**pnc-1 (Pyrazinamidase and NiCotinamidase), Caenorhabditis elegans**

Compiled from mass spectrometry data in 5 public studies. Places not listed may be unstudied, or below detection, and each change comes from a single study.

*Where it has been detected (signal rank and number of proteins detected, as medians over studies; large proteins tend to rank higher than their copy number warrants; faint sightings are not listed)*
whole body [#2800 of 5100 (3 studies, 2400 to 3500)]
whole animal [#3200 of 6000 (1 study)]
young adult [#3100 of 5400 (1 study)]

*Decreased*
adult day 12 vs adult day 2, both control RNAi — whole adult Caenorhabditis elegans worms fed E. coli HT115 — 2.7-fold (n=5)